**capn8 – Calpain 8 in Danio rerio [A0A0R4IWL5]**

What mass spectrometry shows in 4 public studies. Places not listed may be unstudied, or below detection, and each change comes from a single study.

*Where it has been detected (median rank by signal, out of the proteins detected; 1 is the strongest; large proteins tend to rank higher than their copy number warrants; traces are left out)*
  embryo; #2200 of 7700 (1 study)
  sperm; #2000 of 4700 (1 study)
  larval trunk; #2600 of 5700 (1 study)
  larva; #3900 of 6000 (1 study)